**Dnase2 – Deoxyribonuclease-2-alpha in Mus musculus**

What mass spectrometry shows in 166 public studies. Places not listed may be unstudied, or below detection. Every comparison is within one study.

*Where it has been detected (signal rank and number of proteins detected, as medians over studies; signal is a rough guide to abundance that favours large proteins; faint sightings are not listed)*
mast cells: no. 460 of 6600 (1 study)
splenic red pulp macrophages: no. 520 of 6400 (1 study)
preosteoclasts: no. 930 of 5600 (1 study)
paw skin: no. 1100 of 6900 (2 studies, 790 to 1400)
bone marrow-derived macrophages: no. 870 of 4300 (10 studies, middle half 740 to 1500)
J774A.1 cells: no. 1200 of 5900 (1 study)
hematopoietic progenitor cells: no. 1400 of 6600 (1 study)
cultured microglia: no. 1400 of 7000 (1 study)
gonadal white adipocytes: no. 1500 of 7600 (1 study)
saliva: no. 920 of 2700 (1 study)
liver sinusoidal endothelial cells: no. 1400 of 6500 (1 study)
Hoxb8-derived macrophages: no. 1200 of 4300 (1 study)
femur: no. 1500 of 6200 (1 study)
bone marrow: no. 1300 of 4400 (2 studies, 1000 to 1500)
bone marrow-derived macrophages (Mus musculus with Mycobacterium avium): no. 910 of 2100 (1 study)
forearm bone: no. 1600 of 6400 (1 study)
lung neutrophils: no. 1300 of 3800 (1 study)
pelvis: no. 1600 of 6100 (1 study)
bone marrow neutrophils: no. 1400 of 3700 (2 studies, 1300 to 1500)
lineage-negative bone marrow cells: no. 1500 of 4000 (1 study)
spleen: no. 2100 of 7500 (9 studies, middle half 1900 to 2400)
reprogrammed hepatocytes: no. 1500 of 3800 (1 study)
type II pneumocytes: no. 980 of 1600 (1 study)
microglia: no. 1900 of 6000 (9 studies, middle half 1400 to 3500)
podocytes: no. 2100 of 7400 (1 study)
tendon: no. 1600 of 3600 (1 study)
skin: no. 1300 of 2600 (3 studies, 730 to 1600)
immortalized bone marrow-derived macrophages: no. 1800 of 4800 (4 studies, 1700 to 3400)
RAW264.7 cells: no. 2000 of 5100 (4 studies, 230 to 2400)
calvaria: no. 1800 of 4600 (1 study)
peritoneal mast cells: no. 1900 of 4700 (1 study)
cerebrospinal fluid: no. 1300 of 2200 (3 studies, 1100 to 1800)
AML cells: no. 2100 of 5600 (1 study)
BV-2 cells: no. 2200 of 6000 (3 studies, 1500 to 4000)
liver endothelial cells: no. 1900 of 4100 (1 study)
Hoxb8-derived neutrophils: no. 1800 of 3900 (1 study)
dorsal root ganglion macrophages: no. 1300 of 1900 (1 study)
IMG microglial cells: no. 2700 of 7700 (2 studies, 2200 to 3200)
bone marrow-derived dendritic cells (Mus musculus with Murine coronavirus): no. 1600 of 2600 (1 study)
peritoneal macrophages: no. 2700 of 6800 (1 study)
immortalized macrophages: no. 2300 of 4900 (1 study)
spinal cord stem cell cultures: no. 2800 of 7700 (1 study)
bone marrow-derived dendritic cells: no. 1600 of 2600 (1 study)
Hoxb8 progenitor cells: no. 2200 of 4800 (1 study)
submandibular gland: no. 2000 of 3600 (1 study)
gonadal adipose tissue: no. 2900 of 6400 (1 study)
bone marrow inflammatory monocytes: no. 3000 of 6700 (1 study)
MutuDC cells: no. 3000 of 6400 (1 study)
primary hepatocytes: no. 2600 of 4900 (2 studies, 2400 to 2800)
subcutaneous white adipose tissue: no. 3100 of 7100 (2 studies, 2400 to 3900)
leukemia stem cells: no. 2900 of 6100 (2 studies, 2400 to 3400)
lung fibroblasts: no. 3200 of 7100 (1 study)
alveolar macrophages: no. 2400 of 4000 (1 study)
lung tumor: no. 2900 of 5500 (1 study)
pluripotent stem cells: no. 3300 of 7000 (1 study)
liver: no. 3100 of 6300 (32 studies, middle half 2500 to 4100)
spinal cord macrophages: no. 3600 of 8400 (1 study)
CD8 T cells: no. 3400 of 7300 (2 studies, 2800 to 4000)
C2C12 cells: no. 3400 of 7200 (1 study)
astrocytes: no. 3400 of 6800 (2 studies, 2500 to 4200)
brown adipose tissue: no. 3200 of 6000 (3 studies, 2900 to 5300)
Th17 cells: no. 3300 of 6000 (1 study)
epididymal white adipose tissue: no. 3300 of 5900 (2 studies, 2900 to 3700)
kidney tubules: no. 3500 of 6600 (1 study)
activated B cells: no. 3800 of 7800 (2 studies, 3300 to 4300)
skin fibroblasts: no. 3200 of 5400 (1 study)
embryonic stem cells: no. 3700 of 7200 (4 studies, 1800 to 4900)
B16 cells: no. 3300 of 5600 (1 study)
embryonic fibroblasts: no. 3800 of 6900 (7 studies, 1800 to 5200)
mammary xenograft tumor (Homo sapiens with Mus musculus): no. 4100 of 8100 (1 study)
blood myeloid cells: no. 3600 of 6000 (1 study)
ovary: no. 4200 of 7900 (1 study)
MIN6 cells: no. 4300 of 8300 (1 study)
mIMCD3 cells: no. 3500 of 5500 (1 study)
BMA3.1A7 cells: no. 3600 of 5500 (1 study)
lung: no. 4100 of 7000 (7 studies, 1500 to 5000)
forebrain: no. 4400 of 7600 (1 study)
T cells: no. 4500 of 7400 (1 study)
CD4+ T cells: no. 4500 of 7400 (2 studies, 4200 to 4800)
colon: no. 4600 of 7500 (1 study)
stomach: no. 4600 of 7700 (3 studies, 3800 to 5300)
blood progenitor cells: no. 4900 of 8300 (1 study)
neuroblastoma tumor: no. 4900 of 8200 (2 studies, 3300 to 6600)
pancreatic cancer cells: no. 4600 of 7100 (1 study)
thymus: no. 4900 of 7900 (2 studies, 4500 to 5300)
visceral adipose tissue: no. 5200 of 8700 (1 study)
large intestine: no. 4800 of 7300 (1 study)
pancreas: no. 5100 of 7900 (1 study)
subcutaneous adipose tissue: no. 6000 of 8700 (1 study)

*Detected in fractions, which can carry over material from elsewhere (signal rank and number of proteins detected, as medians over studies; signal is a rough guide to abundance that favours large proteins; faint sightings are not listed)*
MC38 cells, culture medium: no. 400 of 1800 (1 study)
bone marrow, membranes: no. 1100 of 8500 (1 study)
9091 pancreatic cancer cells, culture medium: no. 720 of 2700 (1 study)
gonadal white adipocytes, culture medium: no. 1500 of 6900 (1 study)
bone marrow, cytoplasm: no. 1800 of 7300 (1 study)

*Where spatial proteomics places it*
lysosome: E14TG2a cells

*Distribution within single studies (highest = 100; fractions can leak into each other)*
lung 100, spleen 39
cultured microglia 100, BV-2 cells 47, microglia 15
spleen 100, bone marrow 71, subcutaneous white adipose tissue 30, gonadal adipose tissue 22, down to brain 5
paw skin 100

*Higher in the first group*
LPS + IL-4 stimulation vs naive — primary B cells from mouse lymph nodes, activated in culture — 2.9x (n=3)
activated vs naive — primary B cells from mouse lymph nodes — 2.6x (n=3)
LPS and IL-4 (24 h) vs naive — CD19+ B cells sorted from lymph nodes of adult C57BL/6 mice — 2.1x (n=3)
anti-CD40 (40 h) vs naive — B cells purified from lymph nodes of adult C57BL/6 mice — 2x (n=3)
anti-CD40 + IL-4 (40 h) vs naive — B cells purified from lymph nodes of adult C57BL/6 mice — 3.3x (n=3)
anti-IgM (40 h) vs naive — B cells purified from lymph nodes of adult C57BL/6 mice — 2.8x (n=3)
anti-IgM + anti-CD40 (40 h) vs naive — B cells purified from lymph nodes of adult C57BL/6 mice — 2x (n=3); this study has 2 more such comparisons
quizartinib (24 h) vs untreated — mouse Ba/F3 cells expressing FLT3-ITD with the insertion in the tyrosine kinase domain — 1.8x (n=4)
Compound 27 Elovl1 inhibitor (5 days) vs vehicle — cytoplasmic fraction of bone marrow cells from INR leukemic mice co-cultured with bone marrow endothelial cells — 1.8x (n=3)
pexidartinib (PLX3397) microglia depletion vs untreated control — cerebrospinal fluid of 3-month-old C57BL/6J mice — 2.3x (n=9)
medium from Atg7 knockout adipocytes vs medium from wild type adipocytes, both on high-fat diet — medium conditioned for 24 h by gonadal white adipose tissue adipocytes from high-fat-diet-fed mice — 3.7x (n=4)
6-AN/Cys@ZIF-8 (24 h) vs untreated — mouse Hepa1-6 hepatoma cells — 1.8x (n=4)
Mycobacterium tuberculosis infection (MOI 5, 24 h) vs uninfected — J774.2 mouse macrophage cells — 1.5x (n=3)
Foxn1 overexpression vs GFP control, both in normoxia — cultured mouse keratinocytes co-cultured with dermal fibroblasts — 1.8x
Foxn1 overexpression vs GFP control, both in hypoxia — cultured mouse keratinocytes co-cultured with dermal fibroblasts — 2.5x
DEN-induced tumor vs nontumor tissue of DEN-treated mice — mitochondria isolated from liver of adult C3H/HeJ mice — 2x (n=9)
bleomycin-induced fibrosis at day 28 vs healthy day 0 — lung tissue of mice — 1.6x (n=4)
IgE and IL-4 vs untreated — cultured primary mouse mast cells — 1.5x (n=4)
IL-4 and IL-33 vs untreated — cultured primary mouse mast cells — 1.7x (n=4)
IgE, IL-4 and IL-33 vs untreated — cultured primary mouse mast cells — 1.8x (n=4)
Ndufs4 knockout vs non-targeting control — allograft tumors of mouse melanoma cells grown in C57BL/6 mice — 1.3x (n=4)
cerulein-induced acute pancreatitis vs sham — pancreas of mice — 2x (n=6)
24 h 2D culture of primary hepatocytes vs whole liver — primary hepatocytes isolated from liver of adult male C57BL/6NTac mice and 2D-cultured vs liver of adult male C57BL/6NTac mice — 1.7x (n=8)
spared nerve injury vs sham surgery, 14 days after — sciatic nerve of 4-week-old male mice — 1.8x (n=6)

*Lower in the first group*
trametinib plus nintedanib (3 days) vs untreated — secreted proteins in concentrated culture supernatant of mouse 9091 pancreatic cancer cells — 2.5x (n=3)
trametinib plus nintedanib (7 days) vs untreated — secreted proteins in concentrated culture supernatant of mouse 9091 pancreatic cancer cells — 2x (n=3)
LPS (48 h) vs untreated, wild type — bone marrow-derived macrophages from mice — 2.1x (n=3)
LPS (10 ng/ml, 24 h) vs untreated — bone marrow-derived macrophages differentiated in vitro with M-CSF from C57BL/6J mice — 1.7x (n=4)
T-cadherin siRNA vs control siRNA — C2C12 mouse myotubes — 1.6x (n=4)
CD3/CD28 activation for 24 h vs non-stimulated, empty vector — primary CD4+ T cells from mice transduced with an empty vector — 1.7x (n=4)
CD3/CD28 activation for 48 h vs non-stimulated, empty vector — primary CD4+ T cells from mice transduced with an empty vector — 1.5x (n=4)
24 h of epiblast-like cell induction vs untreated — mouse embryonic stem cells (E14TG2a) differentiated towards epiblast-like cells — 2.6x (n=4)
48 h of epiblast-like cell induction vs untreated — mouse embryonic stem cells (E14TG2a) differentiated towards epiblast-like cells — 4.3x (n=4)
Ctu1 knockout vs control, both with 50 nM rapamycin — mouse EPP2 pancreatic cancer cells with doxycycline-induced Cas9 — 1.7x (n=5)
LPS (24 h) vs untreated, in wild type cells — immortalized adult-derived mouse microglial (IMG) cells — 1.7x (n=3)
LPS (24 h) vs untreated, in Kdm5b knockout cells — immortalized adult-derived mouse microglial (IMG) cells — 1.6x (n=3)
LPS (12 h) vs untreated — immortalised bone marrow-derived macrophages (iBMDM) from mice, control sgRNA — 1.6x (n=4)
Pam3CSK4 (100 ng/mL, 6 h) vs untreated — immortalized bone-marrow-derived macrophages from mice — 2.2x (n=3)
extracellular Kdo2-lipid A (1 ng/mL, 24 h) vs untreated — immortalized bone-marrow-derived macrophages from mice — 1.5x (n=3)
transfected Kdo2-lipid A (1 ng/mL, 24 h) vs untreated — immortalized bone-marrow-derived macrophages from mice — 2.1x (n=3)
Pam3CSK4 priming then transfected Kdo2-lipid A vs untreated — immortalized bone-marrow-derived macrophages from mice — 2x (n=3)
LPS (6 h) vs untreated — immortalized mouse macrophages (wild type) — 2.6x (n=3)
LPS (24 h) vs untreated — immortalized mouse macrophages (wild type) — 1.9x (n=3)
LPS (24 h) vs untreated, in MARCKS knockout cells — immortalized mouse macrophages with CRISPR MARCKS knockout — 1.6x (n=3)
IFN-γ and LPS (24 h) vs untreated — mouse RAW264.7 macrophage cell line — 2.3x (n=3, technical repeats)
LPS vs untreated, in ROSA control knockout cells — RAW264.7-Dox-Cas9 mouse macrophage cells with Cas9 induced by doxycycline — 1.6x (n=3)
pathogenic Th2 (TSLP + anti-GITR) vs classical Th2 polarisation, in HDAC1 knockout cells — in vitro polarised CD4+ T cells from spleen and lymph nodes of mice — 2.1x (n=4)

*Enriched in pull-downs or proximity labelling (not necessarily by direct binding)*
LysoTag lysosome IP vs mock IP, wild-type VPS35 — anti-HA pull-downs from immortalized mouse embryonic fibroblasts — 57x (n=6)
LysoTag lysosome IP vs mock IP, VPS35 D620N — anti-HA pull-downs from immortalized mouse embryonic fibroblasts — 56x (n=6)
LysoTag lysosome IP vs mock IP — anti-HA pull-downs from homozygous VPS35 D620N knock-in mouse embryonic fibroblasts — 14x (n=6)
TMEM192-3xHA Lyso-IP vs TMEM192-2xFlag control IP — lysosomal immunoprecipitates from doxycycline-inducible Cas9 mouse embryonic fibroblasts expressing TMEM192 tags — 3.4x (n=4)
LysoTag (L+) lysosome IP vs control (L-) IP — lysosome immunoprecipitates from liver of adult mice — 200x (n=3)

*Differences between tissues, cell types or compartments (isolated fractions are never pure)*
lung vs kidney — Mus musculus — quantified only in lung (n=3)
sorted mast cells vs total peritoneal exudate cells — Mus musculus — 8.1x higher (n=6)
tendon vs central muscle — soleus muscle of mice, dissected into parts — 6.1x higher (n=4)
tendon vs muscle-tendon junction — soleus muscle of mice, dissected into parts — 2.9x higher (n=4)
thymus vs spleen — Mus musculus — quantified only in spleen (n=3)